mrpl40, Large ribosomal subunit protein uL24m in Neurospora crassa

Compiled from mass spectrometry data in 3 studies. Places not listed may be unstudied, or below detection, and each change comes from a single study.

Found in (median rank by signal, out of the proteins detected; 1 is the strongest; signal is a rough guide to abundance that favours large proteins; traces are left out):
cultured cells	no. 720 of 3200 (2 studies, 690 to 750)
mycelium	no. 770 of 3600 (1 study)
conidia	no. 1100 of 3600 (1 study)